== Streptomyces coelicolor SCO2068 – Secreted alkaline phosphatase ==

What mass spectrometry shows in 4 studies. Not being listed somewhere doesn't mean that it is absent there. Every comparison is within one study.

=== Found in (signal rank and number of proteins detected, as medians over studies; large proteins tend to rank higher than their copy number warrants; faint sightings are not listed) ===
- cultured cells | rank 880 of 1900 (4 studies, 560 to 1300)

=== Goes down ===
- Streptomyces coelicolor colonies grown on SFM agar; strain 8H1B vs wild type: 1.7x (n=3)
- Streptomyces coelicolor colonies grown on SFM agar; strain 9H1A vs wild type: 1.7x (n=3)
- Streptomyces coelicolor colonies grown on SFM agar; strain 9H1B vs wild type: 1.7x (n=3)